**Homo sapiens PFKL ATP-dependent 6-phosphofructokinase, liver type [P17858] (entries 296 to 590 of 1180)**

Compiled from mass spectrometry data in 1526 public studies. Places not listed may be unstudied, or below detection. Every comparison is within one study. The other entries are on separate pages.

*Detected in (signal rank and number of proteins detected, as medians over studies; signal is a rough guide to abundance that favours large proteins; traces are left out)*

- ocular surface [#360 of 1600 (1 study)]
- pheochromocytoma cells [#550 of 3600 (1 study)]
- maternal-fetal contact region [#320 of 1200 (1 study)]
- ileal surface epithelium [#300 of 1100 (1 study)]
- THP-1 cells (Homo sapiens with Semliki Forest virus) [#640 of 4900 (1 study)]
- H226 cells [#510 of 3100 (1 study)]
- iPSC-derived myoblasts [#690 of 5700 (1 study)]
- HUVEC [#720 of 6300 (6 studies, 570 to 990)]
- mammary epithelial and breast cancer cell lines [#600 of 4300 (1 study)]
- THP-1 macrophages [#580 of 4000 (10 studies, middle half 500 to 670)]
- CD8+ T cell clones [#490 of 2800 (1 study)]
- bone marrow [#570 of 3800 (2 studies, 400 to 750)]
- SK-OV-3 cells [#610 of 4400 (4 studies, 310 to 1300)]
- aortic endothelial cells [#720 of 6100 (2 studies, 650 to 800)]
- tear fluid [#480 of 2700 (6 studies, 320 to 630)]
- epidermis [#440 of 2300 (3 studies, 380 to 1000)]
- left ventricle myocardium [#490 of 2700 (2 studies, 250 to 730)]
- alveoli [#350 of 1400 (1 study)]
- HCCLM3 cells [#710 of 5800 (1 study)]
- N/TERT keratinocytes [#640 of 4700 (1 study)]
- iPSC-derived neuronal cells [#820 of 7600 (1 study)]
- kidney organoids [#580 of 3800 (2 studies, 390 to 770)]
- HFFF-TERT fibroblasts (Homo sapiens with human cytomegalovirus) [#720 of 5800 (1 study)]
- A673 cells [#730 of 5900 (2 studies, 690 to 760)]
- colon [#620 of 4300 (8 studies, middle half 510 to 660)]
- Ishikawa cells [#690 of 5400 (2 studies, 520 to 860)]
- meningioma [#380 of 1600 (2 studies, 300 to 470)]
- stem cell-derived cardiomyocyte aggregates [#600 of 4000 (1 study)]
- KURAMOCHI cells [#680 of 5100 (1 study)]
- hTERT RPE-1 cells [#810 of 7100 (3 studies, 750 to 1300)]
- SU-DIPGXIII cells [#490 of 2600 (1 study)]
- TT cells [#860 of 8100 (1 study)]
- mesangial cells [#800 of 6800 (1 study)]
- thyroid gland [#610 of 4000 (3 studies, 380 to 920)]
- brainstem [#610 of 4000 (1 study)]
- esophagus [#510 of 2800 (6 studies, 370 to 1100)]
- monocyte-derived macrophages [#600 of 3900 (10 studies, middle half 470 to 700)]
- HBEC3-KT cells [#660 of 4600 (1 study)]
- T2 cells [#670 of 4700 (1 study)]
- coronary artery endothelial cells [#610 of 3900 (4 studies, 370 to 1900)]
- Burkitt lymphoma tumor [#680 of 4900 (1 study)]
- SK-MEL-28 cells [#820 of 7000 (2 studies, 690 to 960)]
- NCI-H2030 cells [#740 of 5600 (2 studies, 490 to 980)]
- cerebellum [#600 of 3700 (5 studies, 350 to 1300)]
- PSN1 cells [#930 of 8900 (1 study)]
- WI-38 cells [#500 of 2500 (1 study)]
- craniopharyngioma [#600 of 3600 (1 study)]
- adrenal medulla [#490 of 2400 (1 study)]
- ovarian clear cell carcinoma cells [#780 of 6100 (1 study)]
- visceral adipose tissue [#470 of 2300 (3 studies, 400 to 760)]
- lung [#560 of 3200 (10 studies, middle half 480 to 900)]
- CD4+ T cells [#720 of 5200 (4 studies, 410 to 3300)]
- carotid atherosclerotic plaque [#550 of 3000 (2 studies, 530 to 570)]
- GAMG cells [#830 of 7000 (2 studies, 810 to 860)]
- HEK293 Flp-In cells [#920 of 8400 (1 study)]
- skin [#590 of 3400 (11 studies, middle half 450 to 840)]
- uterosacral ligament [#300 of 870 (1 study)]
- T47D cells [#650 of 4300 (8 studies, middle half 590 to 860)]
- bone marrow mesenchymal stromal cells [#700 of 4800 (2 studies, 520 to 880)]
- dentate gyrus [#700 of 4900 (1 study)]
- SiHa cells (Homo sapiens with Human papillomavirus type 16) [#630 of 3900 (1 study)]
- HLE-B3 cells [#690 of 4600 (1 study)]
- JJN-3 cells [#930 of 8400 (1 study)]
- temporal artery [#660 of 4200 (1 study)]
- EA.hy926 cells [#900 of 7900 (2 studies, 830 to 970)]
- pericytes (Homo sapiens with Human immunodeficiency virus 1 with Severe acute respiratory syndrome coronavirus 2) [#820 of 6500 (1 study)]
- D283 Med cells [#1000 of 9600 (1 study)]
- OE19 cells [#580 of 3200 (1 study)]
- granulosa cells [#650 of 4000 (4 studies, 530 to 980)]
- renal proximal tubular epithelial cells (Homo sapiens with BK polyomavirus) [#890 of 7500 (1 study)]
- pancreatic cancer cells [#820 of 6300 (3 studies, 770 to 2400)]
- THP-1 cells [#690 of 4400 (19 studies, middle half 480 to 920)]
- LNCaP cells [#730 of 5000 (8 studies, middle half 630 to 960)]
- urinary bladder [#580 of 3100 (2 studies, 380 to 770)]
- Hs68 cells [#350 of 1200 (1 study)]
- mobilized peripheral blood CD34+ cells [#950 of 8300 (1 study)]
- glioblastoma [#610 of 3400 (8 studies, middle half 540 to 790)]
- MFM223 and MDA-MB-231 cells [#870 of 6900 (1 study)]
- vestibular schwannoma [#240 of 530 (1 study)]
- iPSC-derived midbrain dopaminergic neurons [#860 of 6800 (2 studies, 820 to 910)]
- Huh1 cells [#810 of 5900 (2 studies, 570 to 1000)]
- ALL-SIL cells [#600 of 3300 (1 study)]
- vertebral bone marrow [#290 of 760 (1 study)]
- cerebral cortex [#720 of 4600 (6 studies, 310 to 1000)]
- cerebellar white matter [#320 of 890 (1 study)]
- renal proximal tubular epithelial cells [#920 of 7500 (1 study)]
- SNU-475 cells [#340 of 1000 (1 study)]
- bone marrow leukemic blasts [#500 of 2200 (1 study)]
- PC-3 and PC-3M cells [#550 of 2600 (1 study)]
- femoral artery [#650 of 3600 (1 study)]
- pancreas [#640 of 3600 (6 studies, 510 to 930)]
- HMy2.C1R cells [#940 of 7700 (1 study)]
- OECM-1 cells [#880 of 6700 (1 study)]
- MDA-MB-231-LM2 cells [#810 of 5600 (1 study)]
- transplanted colon organoids [#740 of 4700 (1 study)]
- leukocytes [#320 of 880 (1 study)]
- terminal ileum [#420 of 1500 (1 study)]
- high-grade glioma [#640 of 3500 (2 studies, 560 to 720)]
- AsPC-1 cells [#690 of 4000 (3 studies, 660 to 960)]
- AMO-1 cells [#790 of 5300 (1 study)]
- NB1 cells [#1000 of 8300 (2 studies, 820 to 1200)]
- dermal lymphatic endothelial cells [#740 of 4600 (1 study)]
- SGBS preadipocytes [#560 of 2600 (1 study)]
- dental pulp [#320 of 870 (1 study)]
- substantia nigra [#630 of 3200 (4 studies, 350 to 1000)]
- Tig120 fibroblasts [#650 of 3500 (1 study)]
- CD4+ CAR-T cells [#790 of 5100 (1 study)]
- leukemic stem/progenitor cells [#980 of 7800 (1 study)]
- BJ-5ta cells [#890 of 6400 (1 study)]
- KM12 cells [#820 of 5500 (2 studies, 810 to 830)]
- stem cell-derived cerebral organoids [#830 of 5600 (1 study)]
- 2102Ep cells [#630 of 3200 (1 study)]
- MUTZ-3 cells [#730 of 4200 (1 study)]
- pericytes (Homo sapiens with Severe acute respiratory syndrome coronavirus 2) [#910 of 6500 (1 study)]
- cancer cell lines [#940 of 6900 (2 studies, 750 to 1100)]
- uterine fluid [#560 of 2400 (1 study)]
- MKL-1 cells (Homo sapiens with Merkel cell polyomavirus) [#710 of 3900 (1 study)]
- umbilical vein endothelial cells [#720 of 4100 (6 studies, 300 to 1100)]
- NCI-H1568 cells [#960 of 7200 (1 study)]
- 92-1 cells [#620 of 2900 (1 study)]
- thoracic aorta [#940 of 6800 (1 study)]
- SCC13 cells [#750 of 4400 (1 study)]
- monocytes [#610 of 2900 (4 studies, 230 to 730)]
- bone marrow plasma cells [#800 of 4900 (2 studies, 520 to 1100)]
- sputum [#540 of 2200 (2 studies, 400 to 670)]
- AGS cells [#830 of 5300 (3 studies, 720 to 880)]
- olfactory bulb [#630 of 3000 (2 studies, 340 to 920)]
- MKN cells [#540 of 2200 (1 study)]
- occipital cortex [#710 of 3800 (1 study)]
- HepG2 cells [#890 of 6000 (20 studies, middle half 730 to 1100)]
- H4 cells [#830 of 5100 (1 study)]
- mesenchymal stem cells [#800 of 4800 (4 studies, 570 to 1300)]
- brain microvascular endothelial cells [#810 of 4900 (5 studies, 790 to 1300)]
- HFF-1 cells (Homo sapiens with Monkeypox virus) [#640 of 3000 (1 study)]
- embryo [#400 of 1200 (1 study)]
- liver spheroids [#710 of 3700 (2 studies, 630 to 790)]
- frontal lobe [#640 of 3000 (1 study)]
- prostate tumor orthograft (Homo sapiens with Mus musculus) [#640 of 3000 (1 study)]
- blood platelets [#600 of 2600 (4 studies, 400 to 730)]
- LOUCY cells [#710 of 3600 (1 study)]
- skull [#760 of 4200 (2 studies, 460 to 1100)]
- skin fibroblasts [#720 of 3800 (9 studies, middle half 580 to 1300)]
- OKF6/TERT1 cells [#760 of 4100 (1 study)]
- ventricular zone [#600 of 2600 (1 study)]
- neuroepithelial stem cells [#670 of 3200 (1 study)]
- CHME3 cells [#720 of 3800 (1 study)]
- dermis [#590 of 2500 (2 studies, 320 to 870)]
- trophectoderm stem cells [#650 of 3000 (1 study)]
- tonsil [#710 of 3600 (2 studies, 570 to 850)]
- neural stem cells [#1100 of 8400 (2 studies)]
- pancreatic β-like cell spheroids [#580 of 2400 (1 study)]
- SKOV3-IP1 cells [#950 of 6300 (1 study)]
- trophoblast stem cells [#790 of 4400 (1 study)]
- triple-negative breast cancer cells [#570 of 2300 (1 study)]
- thymus [#660 of 3100 (1 study)]
- RCC4 cells [#960 of 6300 (1 study)]
- HCC1937 cells [#760 of 4100 (1 study)]
- CD8+ T cells [#580 of 2400 (4 studies, 480 to 840)]
- induced neurons [#920 of 5900 (5 studies, 460 to 1400)]
- DKFZ-BT66 cells [#910 of 5700 (1 study)]
- breast [#580 of 2300 (6 studies, 420 to 910)]
- Hs 578T cells [#910 of 5600 (2 studies, 860 to 970)]
- differentiated neurons [#690 of 3200 (1 study)]
- proximal colon [#480 of 1600 (1 study)]
- blastocyst [#930 of 5800 (1 study)]
- intestine [#600 of 2400 (2 studies, 250 to 940)]
- SW48 cells [#710 of 3400 (1 study)]
- gingival fibroblasts (Homo sapiens with Human alphaherpesvirus 1) [#880 of 5200 (1 study)]
- OVCAR-3 cells [#1100 of 7300 (3 studies, 660 to 3300)]
- dermal fibroblasts [#900 of 5300 (10 studies, middle half 570 to 1300)]
- thrombus [#520 of 1800 (2 studies, 490 to 560)]
- A-498 cells [#910 of 5300 (2 studies, 520 to 1300)]
- pelvis [#920 of 5400 (1 study)]
- spleen [#710 of 3200 (1 study)]
- HEK293A cells [#820 of 4400 (1 study)]
- HEK293 cells [#920 of 5500 (48 studies, middle half 710 to 1400)]
- Purkinje cells [#730 of 3400 (1 study)]
- U251 cells [#920 of 5400 (3 studies, 360 to 2100)]
- colorectal adenoma [#910 of 5200 (2 studies, 730 to 1100)]
- T-REx-293 cells [#1100 of 7100 (2 studies, 640 to 1500)]
- bone marrow reticulocytes [#520 of 1700 (1 study)]
- U-87 MG cells [#910 of 5200 (4 studies, 72 to 1700)]
- cholangiocytes [#1100 of 7500 (1 study)]
- SK-HEP-1 cells [#760 of 3600 (1 study)]
- fibroblastic foci [#560 of 2000 (2 studies, 500 to 630)]
- HFFF2 cells [#1000 of 6700 (1 study)]
- Huh7 cells (Homo sapiens with MERS coronavirus) [#1000 of 6900 (1 study)]
- liver microtissues [#460 of 1300 (1 study)]
- MEG-01 cells [#1100 of 7300 (2 studies, 1000 to 1100)]
- lens capsule [#330 of 680 (2 studies, 250 to 410)]
- patient-derived glioblastoma cells [#810 of 4100 (1 study)]
- semen [#540 of 1800 (1 study)]
- LPS141 cells [#1000 of 6600 (1 study)]
- Huh7 cells (Homo sapiens with SARS coronavirus) [#1000 of 6500 (1 study)]
- placenta [#510 of 1600 (3 studies, 270 to 700)]
- intestinal organoids [#440 of 1200 (2 studies, 380 to 500)]
- MDA-MB-415 cells [#820 of 4000 (1 study)]
- carotid artery [#600 of 2200 (1 study)]
- hepatic progenitor cells [#750 of 3400 (1 study)]
- meninges [#680 of 2800 (2 studies, 500 to 860)]
- epiretinal membrane [#440 of 1200 (1 study)]
- TIG-3 cells [#1100 of 6700 (1 study)]
- pluripotent stem cells [#970 of 5600 (1 study)]
- distal colon [#510 of 1600 (1 study)]
- frontal cortex [#770 of 3500 (6 studies, 400 to 1300)]
- SeAx cells [#760 of 3500 (1 study)]
- HCT-15 cells [#950 of 5400 (1 study)]
- lymph node [#580 of 2000 (1 study)]
- subplate [#370 of 830 (1 study)]
- DKFZ-BT40 cells [#980 of 5600 (1 study)]
- tumor interstitial fluid [#480 of 1400 (2 studies, 330 to 640)]
- adrenal gland [#1000 of 6300 (3 studies, 900 to 1300)]
- HFF cells infected with parasites (Toxoplasma gondii with Homo sapiens) [#830 of 4000 (1 study)]
- HFF-1 cells [#900 of 4700 (4 studies, 600 to 1100)]
- vitreous humor [#300 of 540 (1 study)]
- BT-549 cells [#1000 of 5900 (4 studies, 790 to 2100)]
- pancreatic ductal adenocarcinoma xenograft (Homo sapiens with Mus musculus) [#700 of 2800 (1 study)]
- 1321N1 cells [#1400 of 11000 (1 study)]
- left ventricle [#990 of 5600 (4 studies, 320 to 1300)]
- neural progenitor cells [#1000 of 5700 (5 studies, 710 to 2000)]
- pancreatic stroma [#600 of 2000 (1 study)]
- exocrine pancreas parenchyma [#660 of 2500 (1 study)]
- hippocampal graft (Homo sapiens with Mus musculus) [#1200 of 7600 (1 study)]
- peripheral nerve [#280 of 450 (1 study)]
- HAP1 cells [#1100 of 7000 (12 studies, middle half 960 to 1600)]
- MNT-1 cells [#1000 of 5800 (2 studies, 890 to 1100)]
- circulating osteoprogenitor cells [#710 of 2900 (1 study)]
- DU145 cells [#1100 of 6200 (2 studies, 870 to 1200)]
- Panc 10.05 cells [#990 of 5500 (1 study)]
- K562 cells [#1000 of 5900 (24 studies, middle half 770 to 1300)]
- cortical plate [#680 of 2600 (1 study)]
- BEAS-2B cells [#960 of 5100 (2 studies, 960 to 970)]
- right atrium [#970 of 5200 (2 studies, 910 to 1000)]
- HT-29 cells [#1100 of 7100 (6 studies, 840 to 2600)]
- HPAF-II cells [#700 of 2700 (3 studies, 530 to 840)]
- PNT1A cells [#980 of 5300 (1 study)]
- sperm [#780 of 3300 (8 studies, middle half 510 to 1000)]
- HFF-1 cells (Homo sapiens with Human betaherpesvirus 5) [#960 of 5100 (1 study)]
- fibroblasts (Homo sapiens with Murine respirovirus) [#1200 of 7300 (1 study)]
- ReN-derived astrocytes [#650 of 2300 (1 study)]
- bone marrow stromal cells [#720 of 2800 (2 studies, 520 to 920)]
- striatum [#390 of 840 (1 study)]
- neural stem cell spheroids [#700 of 2600 (1 study)]
- pancreatic stellate cells [#720 of 2800 (2 studies, 580 to 850)]
- glomerulus [#590 of 1900 (3 studies, 360 to 670)]
- upper respiratory tract swabs (Homo sapiens with Severe acute respiratory syndrome coronavirus 2) [#480 of 1200 (1 study)]
- prostate [#690 of 2500 (3 studies, 410 to 1000)]
- BT40 cells [#930 of 4600 (1 study)]
- glioblastoma stem cells [#800 of 3400 (1 study)]
- NUGC cells [#650 of 2200 (1 study)]
- QH cells [#820 of 3500 (1 study)]
- H460 cells [#1100 of 6500 (1 study)]
- RPTEC/TERT1 cells [#800 of 3300 (2 studies, 720 to 880)]
- iPSC-derived neurons [#1200 of 6900 (5 studies, 360 to 1600)]
- C3A cells [#820 of 3400 (1 study)]
- double-positive cells [#1100 of 5800 (1 study)]
- NCI-H1975 cells [#1000 of 5500 (2 studies, 870 to 1200)]
- cerebellar cortex [#390 of 790 (1 study)]
- middle temporal gyrus [#800 of 3200 (1 study)]
- brown adipocytes [#780 of 3100 (1 study)]
- cardiac fibroblasts [#800 of 3200 (2 studies, 510 to 1100)]
- left atrium [#1000 of 5300 (1 study)]
- SH-SY5Y cells [#1200 of 7100 (15 studies, middle half 1000 to 1500)]
- KARPAS-45 cells [#820 of 3400 (1 study)]
- fibroblasts [#1100 of 5700 (6 studies, 830 to 2800)]
- K029A cells [#1200 of 6600 (1 study)]
- esophageal epithelium [#710 of 2500 (1 study)]
- cultured adipocytes [#1100 of 6000 (1 study)]
- NCI-H838 cells [#800 of 3100 (1 study)]
- dorsolateral prefrontal cortex [#760 of 2800 (1 study)]
- sural nerve [#430 of 920 (1 study)]
- podocytes [#740 of 2700 (2 studies, 530 to 940)]
- 22Rv1 cells [#1000 of 5100 (8 studies, middle half 720 to 1200)]
- occipital artery [#920 of 4200 (1 study)]
- dorsal subventricular zone [#400 of 770 (1 study)]
- HFFF2 cells (Homo sapiens with Human betaherpesvirus 5) [#1200 of 6800 (1 study)]
- BT12 cells [#700 of 2400 (1 study)]
- gastric cancer cell lines [#1200 of 7500 (1 study)]
- HEK293T cells [#1100 of 5300 (45 studies, middle half 750 to 1300)]
- ABC-1 cells [#830 of 3300 (1 study)]
- A2780 cells [#1200 of 7300 (3 studies, 940 to 1600)]
- OE33 cells [#980 of 4600 (2 studies, 790 to 1200)]
- foreskin fibroblasts [#790 of 3000 (3 studies, 580 to 970)]
- low-grade serous ovarian cancer cells [#850 of 3400 (1 study)]
- KYSE-270 cells [#1300 of 8300 (1 study)]
- HFFF-TERT fibroblasts (Homo sapiens with Human betaherpesvirus 5) [#1200 of 7000 (2 studies, 850 to 1600)]
- breast milk [#310 of 460 (1 study)]
- mural thrombus [#610 of 1700 (1 study)]
- air-liquid interface bronchial epithelial cultures (Homo sapiens with Rhinovirus C) [#640 of 1900 (1 study)]
- oral squamous cell carcinoma [#990 of 4600 (1 study)]
- DLD-1 cells [#910 of 3800 (9 studies, middle half 720 to 1100)]
- HCT116 cells [#1100 of 5100 (32 studies, middle half 890 to 1400)]
- infrarenal aorta [#710 of 2300 (1 study)]
- HK-2 cells (Homo sapiens with Severe acute respiratory syndrome coronavirus 2) [#970 of 4300 (1 study)]
- olfactory neuroepithelial cells [#800 of 2900 (1 study)]